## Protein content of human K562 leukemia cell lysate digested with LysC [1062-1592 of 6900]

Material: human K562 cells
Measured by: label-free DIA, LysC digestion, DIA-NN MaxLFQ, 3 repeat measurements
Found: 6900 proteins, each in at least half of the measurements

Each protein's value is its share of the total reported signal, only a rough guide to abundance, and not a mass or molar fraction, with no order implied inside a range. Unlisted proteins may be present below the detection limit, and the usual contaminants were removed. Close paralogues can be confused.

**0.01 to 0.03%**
ACTN1
ACTR3
ADRM1
ADSS2
AFDN
AGK
AGO2
AGPS
AHSA1
AIMP2
AK6
ALDH9A1
APEH
ARF4
ARGLU1
ARHGEF2
ARPC5
ATP2A2
ATP5MK
ATP6V1G1
ATXN2L
BAZ2A
BCAS2
BCAT1
BLVRA
BPNT1
BRAF
BROX
BTK
BUD31
BYSL
CAD
CAND1
CAPG
CBFB
CCAR2
CD2AP
CDC5L
CDK6
CDV3
CEP152
CHD4
CHMP1A
CHMP4B
CHMP5
CLPP
CNBP
CNDP2
CNP
COPB1
COPE
COPS5
CORO1B
CRYZ
CSNK2A1
CTSB
CTSD
CUL2
CYRIB
CZIB
DAP3
DBT
DDB1
DDX23
DENR
DHX37
DNAJA3
DNAJC7
DYNC1H1
DYNC1I2
DYNLL2
EHD1
EIF2B1
EIF2B3
EIF2B4
EIF3E
EIF3L
EIF4G2
ENY2
EPB41
EXOSC9
FABP5
FAM162A
FAM3C
FAM98B
FECH
FLOT2
FUBP3
FXR1
GABARAPL2
GCSH
GEMIN5
GGCT
GHITM
GNAI3
GNG5
GNS
GPALPP1
GRPEL1
GTF2F2
HCFC1
HDDC2
HDGFL2
HGS
HK1
HMGCS1
HMMR
HMOX2
HPS5
HSP90AB4P
IPO5
ITPA
KPNA1
KPNA4
LAMTOR3
LSM12
LYPLA2
LYRM7
LZIC
MARCKSL1
METAP2
MFAP1
MIX23
MPC2
MRPL1
MRPL12
MRPL38
MRPL46
MRPL49
MRPS15
MRPS26
MRPS27
MRPS28
MRPS7
MSH6
MTHFD2
MTREX
MVD
NAPA
NAT10
NAXE
NCALD
NDUFA5
NDUFB11
NDUFS1
NDUFS4
NELFCD
NOB1
NOM1
NOP10
NOP2
NPLOC4
NTMT1
NUDCD2
NUMA1
OXSR1
P4HA1
PAFAH1B1
PBK
PCM1
PDHA1
PDLIM5
PFKP
PGM2
PHF6
PHKA2
PIN1
PITPNA
PKN3
PPA2
PPAT
PPM1F
PPP1R8
PPP2R2A
PPP5C
PPT1
PQBP1
PRKCD
PRP4K
PRPF6
PSMD10
PSME2
PSMF1
PSMG2
PSPH
PTPN1
QARS1
RAB14
RAB21
RAB27A
RAB35
RAB5A
RAB6A
RAD23A
RAD50
RANGAP1
RBM12
RBM22
RBM47
RBM4B
RDX
REEP5
RFC4
RINT1
RMC1
RNPEP
RPA1
RPF2
RPRD1B
RRS1
RTF1
RTN4
SDAD1
SDE2
SEC13
SEC31A
SERPINB1
SERPINB9
SF3A2
SF3B4
SF3B5
SH3GL1
SLC25A13
SLTM
SMAP2
SMARCA4
SMARCE1
SMC3
SMC4
SMNDC1
SNRPG
SNW1
SNX3
SNX9
SON
SPART
SPC24
SPTB
SPTBN1
SRI
SRP19
SRP68
SRPK1
SRPRA
SRPRB
STK10
SUCLG2
TBC1D5
TBL1XR1
THOC2
THOC3
THYN1
TIA1
TMED2
TMEM14C
TMX1
TOP3B
TSFM
TSNAX
U2SURP
UBA6
UBAC1
UBE2G1
UPF1
XPO5
XRN2
ZC3H18
ZRANB2

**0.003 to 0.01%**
AAMP
AASDHPPT
ABI1
ACO1
ADAR
ADD1
AK3
AKR7A2
ALDH18A1
ALDH1B1
ALDH2
ANKLE2
APIP
APOBEC3C
ARF5
ATG3
ATOX1
ATP6V0D1
B2M
BAG6
BRD4
BZW1
C9orf78
CAB39
CASP3
CAVIN1
CCNDBP1
CDK5
CERS2
CHERP
CHMP4A
CLINT1
CLPX
COA3
COA6
COPS3
COX5B
CPNE3
CPSF7
CT45A10
CTPS1
CTPS2
CTSL
CUL1
CUTA
DBNL
DCTD
DCUN1D1
DCXR
DDX42
DFFA
DHX30
DLG1
DNAJC19
DNAJC2
DNM1L
DR1
DYNLRB1
EDC4
EIF2A
EIF2B2
EIF3F
EIF4EBP1
ELOA
ELP2
ENOPH1
EXOSC1
EXOSC2
FAM136A
FERMT3
FHL3
FIP1L1
GALE
GALM
GAPVD1
GET3
GNL3
GSR
GTF2F1
HACD3
HCCS
HDLBP
HIBADH
HNRNPH2
HNRNPUL1
HPCAL1
HSPA14
HSPA4L
HYPK
IARS2
ICE2
IDE
IDH3B
IFT25
IGF2BP2
IGF2R
IK
IKBIP
IKBKG
IMPDH1
IRF2BPL
ISOC2
IST1
LAMP2
LTV1
MACC1
MACF1
MANF
MAT2B
MCFD2
MESD
MICOS13
MOB1B
MOB4
MPST
MRE11
MRPL15
MRPL19
MRPS5
MRPS9
MSH2
MTCH2
MTMR6
NAA35
NCBP1
NDRG2
NDUFA6
NDUFAF2
NDUFB3
NDUFB6
NDUFS5
NDUFS8
NDUFV1
NDUFV2
NHERF1
NOP16
NOSTRIN
NPM3
NQO1
NRDC
NSRP1
NUP58
NUP88
NUP98
OGDH
OSBP
PAIP1
PAM16
PCK2
PCYT2
PDCD10
PDCL3
PDHX
PFDN4
PHF5A
PIN4
PLEC
PMM2
PMPCB
PNPO
PNPT1
POLR3A
POR
PPIL4
PPP1CB
PPP1CC
PPP1R14A
PPP6C
PPWD1
PRKACA
PRKAR1A
PRKAR2A
PRKRA
PRPF3
PSMG1
PTBP3
PTK2B
PUS1
RAB13
RAB5B
RABEP2
RAD21
RANBP6
RAVER1
RBM17
RBM25
RCN1
RCOR1
RFC2
RFC5
RPP40
SCFD1
SDHC
SEC22B
SEC62
SEC63
SEPHS1
SEPTIN8
SLC2A3
SLC35A4
SLK
SMARCC2
SMARCD2
SMC2
SMU1
SNAP23
SNX1
SNX6
SPAG5
SPAG9
SPATS2L
SPC25
SPCS3
SPEN
SSR3
STAU1
STK26
SUGP1
SUPT5H
SURF4
SYAP1
TACC3
TATDN1
TBC1D4
TBCE
TBL3
THOC7
THOP1
THUMPD1
TIAL1
TIMM50
TJP1
TK1
TMA7B/TMA7
TMEM165
TOMM20
TOMM34
TOP2B
TPMT
TPP2
TRIR
TRMT1L
TSG101
TSR1
TWF2
UBAP2L
UBL4A
UGP2
UMPS
USP10
USP16
USP5
VPS29
VTA1
WDR12
WDR77
YKT6
YLPM1
YME1L1
YTHDF2
ZC3HC1
ZNF326
ZYX